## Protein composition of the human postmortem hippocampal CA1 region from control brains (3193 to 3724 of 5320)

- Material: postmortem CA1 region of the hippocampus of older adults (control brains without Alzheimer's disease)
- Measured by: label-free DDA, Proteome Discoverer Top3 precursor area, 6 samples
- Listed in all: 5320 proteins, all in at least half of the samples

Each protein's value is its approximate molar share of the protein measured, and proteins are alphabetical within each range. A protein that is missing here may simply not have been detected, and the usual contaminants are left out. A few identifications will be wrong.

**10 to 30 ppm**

| Symbol | Protein name |
| --- | --- |
| AACS | Acetoacetyl-CoA synthetase |
| ABCB10 | ATP-binding cassette sub-family B member 10, mitochondrial |
| ABCB6 | ATP-binding cassette sub-family B member 6 |
| ABHD17B | Alpha/beta hydrolase domain-containing protein 17B |
| ABHD6 | Monoacylglycerol lipase ABHD6 |
| ABRACL | Costars family protein ABRACL |
| ACAP3 | Arf-GAP with coiled-coil, ANK repeat and PH domain-containing protein 3 |
| ACBD3 | Golgi resident protein GCP60 |
| ACHE | Acetylcholinesterase |
| ACSS3 | Acyl-CoA synthetase short-chain family member 3, mitochondrial |
| ACVR1 | Activin receptor type-1 |
| ACY3 | N-acyl-aromatic-L-amino acid amidohydrolase (carboxylate-forming) |
| ADCY8 | Adenylate cyclase type 8 |
| ADGRG1 | Adhesion G-protein coupled receptor G1 |
| ADHFE1 | Hydroxyacid-oxoacid transhydrogenase, mitochondrial |
| ADISSP | Adipose-secreted signaling protein |
| ADRA2A | Alpha-2A adrenergic receptor |
| AGA | N(4)-(beta-N-acetylglucosaminyl)-L-asparaginase |
| AIDA | Axin interactor, dorsalization-associated protein |
| AKR7A3 | Aldo-keto reductase family 7 member A3 |
| ALDH1B1 | Aldehyde dehydrogenase X, mitochondrial |
| ALG2 | Alpha-1,3/1,6-mannosyltransferase ALG2 |
| ALKBH4 | Alpha-ketoglutarate-dependent dioxygenase alkB homolog 4 |
| ALS2 | Alsin |
| AMDHD2 | N-acetylglucosamine-6-phosphate deacetylase |
| ANKMY2 | Ankyrin repeat and MYND domain-containing protein 2 |
| ANKRD34A | Ankyrin repeat domain-containing protein 34A |
| ANKRD46 | Ankyrin repeat domain-containing protein 46 |
| ANXA6 | Annexin A6 |
| AP1AR | AP-1 complex-associated regulatory protein |
| AP1B1 | AP-1 complex subunit beta-1 |
| APBA2 | Amyloid-beta A4 precursor protein-binding family A member 2 |
| API5 | Apoptosis inhibitor 5 |
| ARC | Activity-regulated cytoskeleton-associated protein |
| ARF4 | ADP-ribosylation factor 4 |
| ARHGAP12 | Rho GTPase-activating protein 12 |
| ARHGEF7 | Rho guanine nucleotide exchange factor 7 |
| ARL2 | ADP-ribosylation factor-like protein 2 |
| ARPIN | Arpin |
| ARPP21 | cAMP-regulated phosphoprotein 21 |
| ARRB2 | Beta-arrestin-2 |
| ASPHD2 | Aspartate beta-hydroxylase domain-containing protein 2 |
| ATG3 | Ubiquitin-like-conjugating enzyme ATG3 |
| ATG4B | Cysteine protease ATG4B |
| ATP6AP2 | Renin receptor |
| AZGP1 | Zinc-alpha-2-glycoprotein |
| BAALC | Brain and acute leukemia cytoplasmic protein |
| BABAM2 | BRISC and BRCA1-A complex member 2 |
| BAD | Bcl2-associated agonist of cell death |
| BANF1 | Barrier-to-autointegration factor |
| BBLN | Bublin coiled-coil protein |
| BCAS2 | Pre-mRNA-splicing factor SPF27 |
| BCAS3 | BCAS3 microtubule associated cell migration factor |
| BCKDHB | 2-oxoisovalerate dehydrogenase subunit beta, mitochondrial |
| BCL2L2 | Bcl-2-like protein 2 |
| BGN | Biglycan |
| BHMT | Betaine--homocysteine S-methyltransferase 1 |
| BLMH | Bleomycin hydrolase |
| BLTP1 | Bridge-like lipid transfer protein family member 1 |
| BORCS5 | BLOC-1-related complex subunit 5 |
| BTBD17 | BTB/POZ domain-containing protein 17 |
| BTBD8 | BTB/POZ domain-containing protein 8 |
| C3orf33 | Protein C3orf33 |
| C8orf82 | UPF0598 protein C8orf82 |
| CA11 | Carbonic anhydrase-related protein 11 |
| CA14 | Carbonic anhydrase 14 |
| CACHD1 | VWFA and cache domain-containing protein 1 |
| CACNB1 | Voltage-dependent L-type calcium channel subunit beta-1 |
| CAMK2G | Calcium/calmodulin-dependent protein kinase type II subunit gamma |
| CARHSP1 | Calcium-regulated heat-stable protein 1 |
| CAST | Calpastatin |
| CCDC25 | Coiled-coil domain-containing protein 25 |
| CCDC92 | Coiled-coil domain-containing protein 92 |
| CDK18 | Cyclin-dependent kinase 18 |
| CDK5RAP3 | CDK5 regulatory subunit-associated protein 3 |
| CDKN1B | Cyclin-dependent kinase inhibitor 1B |
| CELSR2 | Cadherin EGF LAG seven-pass G-type receptor 2 |
| CEP97 | Centrosomal protein of 97 kDa |
| CERS6 | Ceramide synthase 6 |
| CETN2 | Centrin-2 |
| CHGA | Chromogranin-A |
| CHM | Rab proteins geranylgeranyltransferase component A 1 |
| CHMP1B | Charged multivesicular body protein 1b |
| CHN2 | Beta-chimaerin |
| CIAPIN1 | Anamorsin |
| CISD2 | CDGSH iron-sulfur domain-containing protein 2 |
| CISD3 | CDGSH iron-sulfur domain-containing protein 3, mitochondrial |
| CLASP1 | CLIP-associating protein 1 |
| CLCC1 | Chloride channel CLIC-like protein 1 |
| CLIP3 | CAP-Gly domain-containing linker protein 3 |
| CLMN | Calmin |
| CLPP | ATP-dependent Clp protease proteolytic subunit, mitochondrial |
| CNDP1 | Beta-Ala-His dipeptidase |
| CNNM1 | Metal transporter CNNM1 |
| CNOT3 | CCR4-NOT transcription complex subunit 3 |
| CNPY3 | Protein canopy homolog 3 |
| CNTN5 | Contactin-5 |
| COL12A1 | Collagen alpha-1(XII) chain |
| COPS8 | COP9 signalosome complex subunit 8 |
| COQ5 | 2-methoxy-6-polyprenyl-1,4-benzoquinol methylase, mitochondrial |
| COQ6 | Ubiquinone biosynthesis monooxygenase COQ6, mitochondrial |
| COQ7 | NADPH-dependent 3-demethoxyubiquinone 3-hydroxylase, mitochondrial |
| CORO2A | Coronin-2A |
| CPNE5 | Copine-5 |
| CPNE8 | Copine-8 |
| CRHBP | Corticotropin-releasing factor-binding protein |
| CSNK1D | Casein kinase I isoform delta |
| CSNK1G2 | Casein kinase I isoform gamma-2 |
| CSPG5 | Chondroitin sulfate proteoglycan 5 |
| CTNNA1 | Catenin alpha-1 |
| CTNNBL1 | Beta-catenin-like protein 1 |
| CTSG | Cathepsin G |
| CTTNBP2 | Cortactin-binding protein 2 |
| CUL4A | Cullin-4A |
| CWC15 | Spliceosome-associated protein CWC15 homolog |
| CYBA | Cytochrome b-245 light chain |
| CYTH3 | Cytohesin-3 |
| DAB2IP | Disabled homolog 2-interacting protein |
| DAG1 | Dystroglycan 1 |
| DCTN3 | Dynactin subunit 3 |
| DDX23 | Probable ATP-dependent RNA helicase DDX23 |
| DDX24 | ATP-dependent RNA helicase DDX24 |
| DERL1 | Derlin-1 |
| DES | Desmin |
| DGKG | Diacylglycerol kinase gamma |
| DGKI | Diacylglycerol kinase iota |
| DGKZ | Diacylglycerol kinase zeta |
| DHRS7 | Dehydrogenase/reductase SDR family member 7 |
| DNAJC8 | DnaJ homolog subfamily C member 8 |
| DNM1L | Dynamin-1-like protein |
| DOCK11 | Dedicator of cytokinesis protein 11 |
| DPH5 | Diphthine methyl ester synthase |
| DPM3 | Dolichol-phosphate mannosyltransferase subunit 3 |
| DPY19L3 | Protein C-mannosyl-transferase DPY19L3 |
| DRG2 | Developmentally-regulated GTP-binding protein 2 |
| EDF1 | Endothelial differentiation-related factor 1 |
| EFEMP1 | EGF-containing fibulin-like extracellular matrix protein 1 |
| EFNB3 | Ephrin-B3 |
| ELAVL2 | ELAV-like protein 2 |
| EMC10 | ER membrane protein complex subunit 10 |
| EMILIN2 | EMILIN-2 |
| EMP2 | Epithelial membrane protein 2 |
| EPHB2 | Ephrin type-B receptor 2 |
| EPHX2 | Bifunctional epoxide hydrolase 2 |
| EPS15 | Epidermal growth factor receptor substrate 15 |
| ERAP1 | Endoplasmic reticulum aminopeptidase 1 |
| ERLIN1 | Erlin-1 |
| F8A1 | 40-kDa huntingtin-associated protein |
| FAM120C | Constitutive coactivator of PPAR-gamma-like protein 2 |
| FAM136A | Protein FAM136A |
| FAM177A1 | Protein FAM177A1 |
| FBLL1 | RNA 2'-O-methyltransferase FBLL1 |
| FBLN1 | Fibulin-1 |
| FBLN2 | Fibulin-2 |
| FBXL15 | F-box/LRR-repeat protein 15 |
| FBXL20 | F-box/LRR-repeat protein 20 |
| FBXO44 | F-box only protein 44 |
| FCGR1A | High affinity immunoglobulin gamma Fc receptor I |
| FGF2 | Fibroblast growth factor 2 |
| FGFR3 | Fibroblast growth factor receptor 3 |
| FIS1 | Mitochondrial fission 1 protein |
| FKBP1B | Peptidyl-prolyl cis-trans isomerase FKBP1B |
| FMNL1 | Formin-like protein 1 |
| FMOD | Fibromodulin |
| FNBP1 | Formin-binding protein 1 |
| GABRA3 | Gamma-aminobutyric acid receptor subunit alpha-3 |
| GABRA5 | Gamma-aminobutyric acid receptor subunit alpha-5 |
| GADD45GIP1 | Large ribosomal subunit protein mL64 |
| GALC | Galactocerebrosidase |
| GALNT2 | Polypeptide N-acetylgalactosaminyltransferase 2 |
| GATB | Glutamyl-tRNA(Gln) amidotransferase subunit B, mitochondrial |
| GCN1 | Stalled ribosome sensor GCN1 |
| GDPD1 | Lysophospholipase D GDPD1 |
| GHDC | GH3 domain-containing protein |
| GOLGA7B | Golgin subfamily A member 7B |
| GOLM1 | Golgi membrane protein 1 |
| GORASP2 | Golgi reassembly-stacking protein 2 |
| GPAA1 | GPI-anchor transamidase component GPAA1 |
| GPR89B | Golgi pH regulator B |
| GPT | Alanine aminotransferase 1 |
| GRAMD1B | Protein Aster-B |
| GRAMD4 | GRAM domain-containing protein 4 |
| GRM4 | Metabotropic glutamate receptor 4 |
| GSTM5 | Glutathione S-transferase Mu 5 |
| GSTT2B | Glutathione S-transferase theta-2B |
| HACE1 | E3 ubiquitin-protein ligase HACE1 |
| HEXB | Beta-hexosaminidase subunit beta |
| HHATL | Protein-cysteine N-palmitoyltransferase HHAT-like protein |
| HLA-DRA | HLA class II histocompatibility antigen, DR alpha chain |
| HLCS | Biotin--protein ligase |
| HMGA1 | High mobility group protein HMG-I/HMG-Y |
| HMGCL | Hydroxymethylglutaryl-CoA lyase, mitochondrial |
| HMGCS1 | Hydroxymethylglutaryl-CoA synthase, cytoplasmic |
| HTATSF1 | 17S U2 SnRNP complex component HTATSF1 |
| HTR1A | 5-hydroxytryptamine receptor 1A |
| HYPK | Huntingtin-interacting protein K |
| IGF2R | Cation-independent mannose-6-phosphate receptor |
| IGHV3-74 | Immunoglobulin heavy variable 3-74 |
| IKBKG | NF-kappa-B essential modulator |
| IMPACT | Protein IMPACT |
| IP6K1 | Inositol hexakisphosphate kinase 1 |
| IRS2 | Insulin receptor substrate 2 |
| ISCA2 | Iron-sulfur cluster assembly 2 homolog, mitochondrial |
| ISG15 | Ubiquitin-like protein ISG15 |
| ISOC1 | Isochorismatase domain-containing protein 1 |
| ITGAM | Integrin alpha-M |
| ITIH1 | Inter-alpha-trypsin inhibitor heavy chain H1 |
| ITIH4 | Inter-alpha-trypsin inhibitor heavy chain H4 |
| ITM2C | Integral membrane protein 2C |
| ITPR2 | Inositol 1,4,5-trisphosphate-gated calcium channel ITPR2 |
| ITPRID2 | Protein ITPRID2 |
| KCNA2 | Potassium voltage-gated channel subfamily A member 2 |
| KCNA4 | Potassium voltage-gated channel subfamily A member 4 |
| KCNIP2 | A-type potassium channel modulatory protein KCNIP2 |
| KCNJ3 | G protein-activated inward rectifier potassium channel 1 |
| KHDRBS1 | KH domain-containing, RNA-binding, signal transduction-associated protein 1 |
| KIAA0930 | Uncharacterized protein KIAA0930 |
| KIAA1191 | Putative monooxygenase p33MONOX |
| KIFBP | KIF-binding protein |
| KIFC2 | Kinesin-like protein KIFC2 |
| KLC4 | Kinesin light chain 4 |
| KLHL22 | Kelch-like protein 22 |
| LACTB | Serine beta-lactamase-like protein LACTB, mitochondrial |
| LAGE3 | EKC/KEOPS complex subunit LAGE3 |
| LBR | Delta(14)-sterol reductase LBR |
| LDHD | Probable D-lactate dehydrogenase, mitochondrial |
| LGALS8 | Galectin-8 |
| LMAN2L | VIP36-like protein |
| LMCD1 | LIM and cysteine-rich domains protein 1 |
| LRIG1 | Leucine-rich repeats and immunoglobulin-like domains protein 1 |
| LRRC14 | Leucine-rich repeat-containing protein 14 |
| LRRC73 | Leucine-rich repeat-containing protein 73 |
| LRRTM2 | Leucine-rich repeat transmembrane neuronal protein 2 |
| LSM14A | Protein LSM14 homolog A |
| LSM7 | U6 snRNA-associated Sm-like protein LSm7 |
| LSM8 | U6 snRNA-associated Sm-like protein LSm8 |
| LUC7L | Putative RNA-binding protein Luc7-like 1 |
| LUC7L3 | Luc7-like protein 3 |
| LYRM1 | LYR motif-containing protein 1 |
| LYRM7 | Complex III assembly factor LYRM7 |
| LYSMD1 | LysM and putative peptidoglycan-binding domain-containing protein 1 |
| MACROD2 | ADP-ribose glycohydrolase MACROD2 |
| MACROH2A2 | Core histone macro-H2A.2 |
| MADD | MAP kinase-activating death domain protein |
| MAEA | E3 ubiquitin-protein transferase MAEA |
| MAP2K7 | Dual specificity mitogen-activated protein kinase kinase 7 |
| MAP4K3 | Mitogen-activated protein kinase kinase kinase kinase 3 |
| MAP7D1 | MAP7 domain-containing protein 1 |
| MAPRE3 | Microtubule-associated protein RP/EB family member 3 |
| MARS2 | Methionine--tRNA ligase, mitochondrial |
| MAST1 | Microtubule-associated serine/threonine-protein kinase 1 |
| MBNL2 | Muscleblind-like protein 2 |
| MBP | Myelin basic protein |
| MEMO1 | Protein MEMO1 |
| MGP | Matrix Gla protein |
| MID1 | E3 ubiquitin-protein ligase Midline-1 |
| MLST8 | Target of rapamycin complex subunit LST8 |
| MMAA | Methylmalonic aciduria type A protein, mitochondrial |
| MOB2 | MOB kinase activator 2 |
| MON1B | Vacuolar fusion protein MON1 homolog B |
| MOSPD2 | Motile sperm domain-containing protein 2 |
| MOXD1 | DBH-like monooxygenase protein 1 |
| MPDZ | Multiple PDZ domain protein |
| MPO | Myeloperoxidase |
| MPP1 | 55 kDa erythrocyte membrane protein |
| MPP7 | MAGUK p55 subfamily member 7 |
| MRPL17 | Large ribosomal subunit protein bL17m |
| MRPL19 | Large ribosomal subunit protein bL19m |
| MRPL2 | Large ribosomal subunit protein uL2m |
| MRPL24 | Large ribosomal subunit protein uL24m |
| MRPL27 | Large ribosomal subunit protein bL27m |
| MRPL3 | Large ribosomal subunit protein uL3m |
| MRPL43 | Large ribosomal subunit protein mL43 |
| MRPS11 | Small ribosomal subunit protein uS11m |
| MRPS15 | Small ribosomal subunit protein uS15m |
| MRPS18A | Large ribosomal subunit protein mL66 |
| MRPS2 | Small ribosomal subunit protein uS2m |
| MRPS21 | Small ribosomal subunit protein bS21m |
| MRPS23 | Small ribosomal subunit protein mS23 |
| MRPS31 | Small ribosomal subunit protein mS31 |
| MRPS34 | Small ribosomal subunit protein mS34 |
| MTIF2 | Translation initiation factor IF-2, mitochondrial |
| MTMR12 | Myotubularin-related protein 12 |
| MTMR6 | Phosphatidylinositol-3,5-bisphosphate 3-phosphatase MTMR6 |
| MTMR7 | Phosphatidylinositol-3-phosphate phosphatase MTMR7 |
| MYL9 | Myosin regulatory light polypeptide 9 |
| MYO1B | Unconventional myosin-Ib |
| MYO1E | Unconventional myosin-Ie |
| MYRIP | Rab effector MyRIP |
| NACA | Nascent polypeptide-associated complex subunit alpha, muscle-specific form |
| NAPEPLD | N-acyl-phosphatidylethanolamine-hydrolyzing phospholipase D |
| NAT14 | Probable N-acetyltransferase 14 |
| NAT8L | N-acetylaspartate synthetase |
| NCBP1 | Nuclear cap-binding protein subunit 1 |
| NCBP2AS2 | Protein NCBP2AS2 |
| NCSTN | Nicastrin |
| NDUFAF2 | NADH dehydrogenase [ubiquinone] 1 alpha subcomplex assembly factor 2 |
| NDUFAF6 | NADH dehydrogenase (ubiquinone) complex I, assembly factor 6 |
| NDUFAF7 | Protein arginine methyltransferase NDUFAF7, mitochondrial |
| NDUFB2 | NADH dehydrogenase [ubiquinone] 1 beta subcomplex subunit 2, mitochondrial |
| NEK7 | Serine/threonine-protein kinase Nek7 |
| NEMF | Ribosome quality control complex subunit NEMF |
| NEXN | Nexilin |
| NF2 | Merlin |
| NMT1 | Glycylpeptide N-tetradecanoyltransferase 1 |
| NOL3 | Nucleolar protein 3 |
| NOP58 | Nucleolar protein 58 |
| NOVA1 | RNA-binding protein Nova-1 |
| NPDC1 | Neural proliferation differentiation and control protein 1 |
| NPTN | Neuroplastin |
| NRIP2 | Nuclear receptor-interacting protein 2 |
| NUDCD1 | NudC domain-containing protein 1 |
| NUDT2 | Bis(5'-nucleosyl)-tetraphosphatase [asymmetrical] |
| NUDT9 | ADP-ribose pyrophosphatase, mitochondrial |
| NXN | Nucleoredoxin |
| OSBPL2 | Oxysterol-binding protein-related protein 2 |
| OSBPL8 | Oxysterol-binding protein-related protein 8 |
| OSGEP | tRNA N6-adenosine threonylcarbamoyltransferase |
| OTUD7B | OTU domain-containing protein 7B |
| OVCA2 | Esterase OVCA2 |
| PACSIN3 | Protein kinase C and casein kinase substrate in neurons protein 3 |
| PAK2 | Serine/threonine-protein kinase PAK 2 |
| PALLD | Palladin |
| PALMD | Palmdelphin |
| PARS2 | Probable proline--tRNA ligase, mitochondrial |
| PCDH17 | Protocadherin-17 |
| PCSK2 | Neuroendocrine convertase 2 |
| PDCD10 | Programmed cell death protein 10 |
| PDE6D | Retinal rod rhodopsin-sensitive cGMP 3',5'-cyclic phosphodiesterase subunit delta |
| PDLIM3 | PDZ and LIM domain protein 3 |
| PDLIM5 | PDZ and LIM domain protein 5 |
| PEX14 | Peroxisomal membrane protein PEX14 |
| PGAP1 | GPI inositol-deacylase |
| PHKG1 | Phosphorylase b kinase gamma catalytic chain, skeletal muscle/heart isoform |
| PHLDB1 | Pleckstrin homology-like domain family B member 1 |
| PI4KB | Phosphatidylinositol 4-kinase beta |
| PIP4P1 | Type 1 phosphatidylinositol 4,5-bisphosphate 4-phosphatase |
| PIPSL | Putative PIP5K1A and PSMD4-like protein |
| PLCB3 | 1-phosphatidylinositol 4,5-bisphosphate phosphodiesterase beta-3 |
| PLEKHA7 | Pleckstrin homology domain-containing family A member 7 |
| PLEKHM2 | Pleckstrin homology domain-containing family M member 2 |
| PLGRKT | Plasminogen receptor (KT) |
| PLSCR3 | Phospholipid scramblase 3 |
| PLSCR4 | Phospholipid scramblase 4 |
| PLXNA2 | Plexin-A2 |
| PML | Protein PML |
| PNCK | Calcium/calmodulin-dependent protein kinase type 1B |
| POLR2E | DNA-directed RNA polymerases I, II, and III subunit RPABC1 |
| PORCN | Protein-serine O-palmitoleoyltransferase porcupine |
| PPCS | Phosphopantothenate--cysteine ligase |
| PPIH | Peptidyl-prolyl cis-trans isomerase H |
| PPIP5K1 | Inositol hexakisphosphate and diphosphoinositol-pentakisphosphate kinase 1 |
| PPP1CC | Serine/threonine-protein phosphatase PP1-gamma catalytic subunit |
| PPP2R2C | Serine/threonine-protein phosphatase 2A 55 kDa regulatory subunit B gamma isoform |
| PPP4C | Serine/threonine-protein phosphatase 4 catalytic subunit |
| PPP6C | Serine/threonine-protein phosphatase 6 catalytic subunit |
| PPP6R1 | Serine/threonine-protein phosphatase 6 regulatory subunit 1 |
| PRCP | Lysosomal Pro-X carboxypeptidase |
| PRELP | Prolargin |
| PRKAG1 | 5'-AMP-activated protein kinase subunit gamma-1 |
| PRKCI | Protein kinase C iota type |
| PRKD1 | Serine/threonine-protein kinase D1 |
| PRUNE1 | Exopolyphosphatase PRUNE1 |
| PRXL2A | Peroxiredoxin-like 2A |
| PSMB8 | Proteasome subunit beta type-8 |
| PTBP1 | Polypyrimidine tract-binding protein 1 |
| PTBP2 | Polypyrimidine tract-binding protein 2 |
| PTGR2 | Prostaglandin reductase 2 |
| PTGR3 | Prostaglandin reductase 3 |
| PTPMT1 | Phosphatidylglycerophosphatase and protein-tyrosine phosphatase 1 |
| PTPRT | Receptor-type tyrosine-protein phosphatase T |
| PUF60 | Poly(U)-binding-splicing factor PUF60 |
| PURG | Purine-rich element-binding protein gamma |
| PYGL | Glycogen phosphorylase, liver form |
| RAB11FIP2 | Rab11 family-interacting protein 2 |
| RAB33A | Ras-related protein Rab-33A |
| RALY | RNA-binding protein Raly |
| RANBP2 | E3 SUMO-protein ligase RanBP2 |
| RAP2B | Ras-related protein Rap-2b |
| RAPGEF1 | Rap guanine nucleotide exchange factor 1 |
| RASAL1 | RasGAP-activating-like protein 1 |
| RBFOX1 | RNA binding protein fox-1 homolog 1 |
| RBM12 | RNA-binding protein 12 |
| RBM4 | RNA-binding protein 4 |
| RBM8A | RNA-binding protein 8A |
| RECQL | ATP-dependent DNA helicase Q1 |
| RHBDD2 | Rhomboid domain-containing protein 2 |
| RIMS2 | Regulating synaptic membrane exocytosis protein 2 |
| RNF40 | E3 ubiquitin-protein ligase BRE1B |
| RNMT | mRNA cap guanine-N(7) methyltransferase |
| ROBO2 | Roundabout homolog 2 |
| RPA2 | Replication protein A 32 kDa subunit |
| RPE | Ribulose-phosphate 3-epimerase |
| RPS2 | Small ribosomal subunit protein uS5 |
| RPS27A | Ubiquitin-ribosomal protein eS31 fusion protein |
| RPS6KA1 | Ribosomal protein S6 kinase alpha-1 |
| RPS6KA3 | Ribosomal protein S6 kinase alpha-3 |
| RRAGC | Ras-related GTP-binding protein C |
| RRAS | Ras-related protein R-Ras |
| RRS1 | Ribosome biogenesis regulatory protein homolog |
| RTKN | Rhotekin |
| RTL8C | Retrotransposon Gag-like protein 8C |
| RUFY1 | RUN and FYVE domain-containing protein 1 |
| SAA4 | Serum amyloid A-4 protein |
| SAE1 | SUMO-activating enzyme subunit 1 |
| SARNP | SAP domain-containing ribonucleoprotein |
| SCFD2 | Sec1 family domain-containing protein 2 |
| SCIN | Scinderin |
| SCLY | Selenocysteine lyase |
| SCN1B | Sodium channel regulatory subunit beta-1 |
| SCN3B | Sodium channel regulatory subunit beta-3 |
| SDSL | Serine dehydratase-like |
| SEC11C | Signal peptidase complex catalytic subunit SEC11C |
| SEC23B | Protein transport protein Sec23B |
| SEC24B | Protein transport protein Sec24B |
| SELENOF | Selenoprotein F |
| SELENOM | Selenoprotein M |
| SEMA7A | Semaphorin-7A |
| SERBP1 | SERPINE1 mRNA-binding protein 1 |
| SETD3 | Actin-histidine N-methyltransferase |
| SF3A2 | Splicing factor 3A subunit 2 |
| SFXN4 | Sideroflexin-4 |
| SGCD | Delta-sarcoglycan |
| SGPP1 | Sphingosine-1-phosphate phosphatase 1 |
| SH3PXD2A | SH3 and PX domain-containing protein 2A |
| SHMT1 | Serine hydroxymethyltransferase, cytosolic |
| SIGMAR1 | Sigma non-opioid intracellular receptor 1 |
| SLC1A1 | Excitatory amino acid transporter 3 |
| SLC25A14 | Brain mitochondrial carrier protein 1 |
| SLC25A36 | Solute carrier family 25 member 36 |
| SLC25A42 | Mitochondrial coenzyme A transporter SLC25A42 |
| SLC35F6 | Solute carrier family 35 member F6 |
| SLC39A6 | Zinc transporter ZIP6 |
| SLC41A3 | Solute carrier family 41 member 3 |
| SLC4A8 | Electroneutral sodium bicarbonate exchanger 1 |
| SLC7A8 | Large neutral amino acids transporter small subunit 2 |
| SLC9A6 | Sodium/hydrogen exchanger 6 |
| SMAD4 | Mothers against decapentaplegic homolog 4 |
| SMARCA2 | SWI/SNF-related matrix-associated actin-dependent regulator of chromatin subfamily A member 2 |
| SMIM13 | Small integral membrane protein 13 |
| SMOC1 | SPARC-related modular calcium-binding protein 1 |
| SMU1 | WD40 repeat-containing protein SMU1 |
| SNAP47 | Synaptosomal-associated protein 47 |
| SNX14 | Sorting nexin-14 |
| SNX17 | Sorting nexin-17 |
| SNX7 | Sorting nexin-7 |
| SORBS3 | Vinexin |
| SPAG9 | C-Jun-amino-terminal kinase-interacting protein 4 |
| SPAST | Spastin |
| SPATA18 | Mitochondria-eating protein |
| SPHK2 | Sphingosine kinase 2 |
| SPRED1 | Sprouty-related, EVH1 domain-containing protein 1 |
| SRP72 | Signal recognition particle subunit SRP72 |
| SRPRB | Signal recognition particle receptor subunit beta |
| STAT2 | Signal transducer and activator of transcription 2 |
| STAT5B | Signal transducer and activator of transcription 5B |
| STK11 | Serine/threonine-protein kinase STK11 |
| STMN2 | Stathmin-2 |
| STON2 | Stonin-2 |
| STRADA | STE20-related kinase adapter protein alpha |
| STX8 | Syntaxin-8 |
| SUCLG2 | Succinate--CoA ligase [GDP-forming] subunit beta, mitochondrial |
| SUMO1 | Small ubiquitin-related modifier 1 |
| SUPV3L1 | ATP-dependent RNA helicase SUPV3L1, mitochondrial |
| SURF1 | Surfeit locus protein 1 |
| SYT11 | Synaptotagmin-11 |
| TACC2 | Transforming acidic coiled-coil-containing protein 2 |
| TAPT1 | Transmembrane anterior posterior transformation protein 1 homolog |
| TAX1BP1 | Tax1-binding protein 1 |
| TCAF1 | TRPM8 channel-associated factor 1 |
| TCEAL5 | Transcription elongation factor A protein-like 5 |
| TCP11L1 | T-complex protein 11-like protein 1 |
| TDRKH | Tudor and KH domain-containing protein |
| TENM2 | Teneurin-2 |
| TENM3 | Teneurin-3 |
| TEX2 | Testis-expressed protein 2 |
| TGFBRAP1 | Transforming growth factor-beta receptor-associated protein 1 |
| THTPA | Thiamine-triphosphatase |
| TIAM2 | Rho guanine nucleotide exchange factor TIAM2 |
| TIMM10B | Mitochondrial import inner membrane translocase subunit Tim10 B |
| TM9SF2 | Transmembrane 9 superfamily member 2 |
| TMED4 | Transmembrane emp24 domain-containing protein 4 |
| TMEM121B | Transmembrane protein 121B |
| TMEM177 | Transmembrane protein 177 |
| TMEM178B | Transmembrane protein 178B |
| TMEM192 | Transmembrane protein 192 |
| TMEM63B | Mechanosensitive cation channel TMEM63B |
| TMEM63C | Osmosensitive cation channel TMEM63C |
| TNPO1 | Transportin-1 |
| TNS3 | Tensin-3 |
| TNXB | Tenascin-X |
| TOP2B | DNA topoisomerase 2-beta |
| TP53RK | EKC/KEOPS complex subunit TP53RK |
| TPM2 | Tropomyosin beta chain |
| TRAF3 | TNF receptor-associated factor 3 |
| TRAPPC5 | Trafficking protein particle complex subunit 5 |
| TSFM | Elongation factor Ts, mitochondrial |
| TTC5 | Tetratricopeptide repeat protein 5 |
| TTN | Titin |
| TUBA1A | Tubulin alpha-1A chain |
| TUBGCP3 | Gamma-tubulin complex component 3 |
| TXLNA | Alpha-taxilin |
| TYMP | Thymidine phosphorylase |
| UAP1 | UDP-N-acetylhexosamine pyrophosphorylase |
| UAP1L1 | UDP-N-acetylhexosamine pyrophosphorylase-like protein 1 |
| UBE2Q1 | Ubiquitin-conjugating enzyme E2 Q1 |
| UBE4B | Ubiquitin conjugation factor E4 B |
| UFD1 | Ubiquitin recognition factor in ER-associated degradation protein 1 |
| UQCC1 | Ubiquinol-cytochrome c reductase complex assembly factor 1 |
| UQCC2 | Ubiquinol-cytochrome c reductase complex assembly factor 2 |
| USP19 | Ubiquitin carboxyl-terminal hydrolase 19 |
| USP25 | Ubiquitin carboxyl-terminal hydrolase 25 |
| VASP | Vasodilator-stimulated phosphoprotein |
| VPS41 | Vacuolar protein sorting-associated protein 41 homolog |
| VTA1 | Vacuolar protein sorting-associated protein VTA1 homolog |
| WDFY1 | WD repeat and FYVE domain-containing protein 1 |
| WDR17 | WD repeat-containing protein 17 |
| WDR20 | WD repeat-containing protein 20 |
| WDR41 | WD repeat-containing protein 41 |
| WDR45 | WD repeat domain phosphoinositide-interacting protein 4 |
| WDR45B | WD repeat domain phosphoinositide-interacting protein 3 |
| WDR54 | WD repeat-containing protein 54 |
| WDR82 | WD repeat-containing protein 82 |
| WDR91 | WD repeat-containing protein 91 |
| WWC1 | Protein KIBRA |
| YBX1 | Y-box-binding protein 1 |
| YES1 | Tyrosine-protein kinase Yes |
| YTHDF2 | YTH domain-containing family protein 2 |
| ZDHHC20 | Palmitoyltransferase ZDHHC20 |
| ZNF326 | DBIRD complex subunit ZNF326 |
| ZNF365 | Protein ZNF365 |
| ZSCAN18 | Zinc finger and SCAN domain-containing protein 18 |